Title: PRPL17, Plastid ribosomal protein L17 in Chlamydomonas reinhardtii [A8I3M4]

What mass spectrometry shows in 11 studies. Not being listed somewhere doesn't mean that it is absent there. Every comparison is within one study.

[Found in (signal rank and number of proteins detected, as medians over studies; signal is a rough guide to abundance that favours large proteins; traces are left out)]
cultured cells  rank 320 of 1900 (9 studies, middle half 230 to 580)

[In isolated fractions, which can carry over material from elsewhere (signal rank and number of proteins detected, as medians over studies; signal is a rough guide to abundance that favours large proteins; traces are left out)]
cultured cells, extracellular vesicles  rank 290 of 1400 (1 study)

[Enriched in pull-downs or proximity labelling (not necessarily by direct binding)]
HA-tagged uL5 pull-down (chloramphenicol) vs untagged control pull-down — anti-HA pull-downs from Chlamydomonas reinhardtii cells — 15-fold (n=3)
HA-tagged uS3 pull-down (chloramphenicol) vs wild-type untagged control pull-down — anti-HA pull-downs from Chlamydomonas reinhardtii cells — 19-fold (n=3)